# but2 (Uba3-binding protein but2) in Schizosaccharomyces pombe

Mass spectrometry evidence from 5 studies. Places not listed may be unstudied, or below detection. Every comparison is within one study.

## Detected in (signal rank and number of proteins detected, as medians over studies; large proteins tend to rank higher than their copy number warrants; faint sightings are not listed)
  cultured cells — rank 270 of 1800 (4 studies, 100 to 350)

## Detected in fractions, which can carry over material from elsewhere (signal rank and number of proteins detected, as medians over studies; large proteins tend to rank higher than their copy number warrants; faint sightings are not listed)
  cultured cells, culture medium — rank 180 of 2800 (1 study)

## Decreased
  phosphate starvation for 12 h vs phosphate-replete medium [culture medium of Schizosaccharomyces pombe cells grown in defined synthetic medium for 12 h]: 2.1-fold (n=3)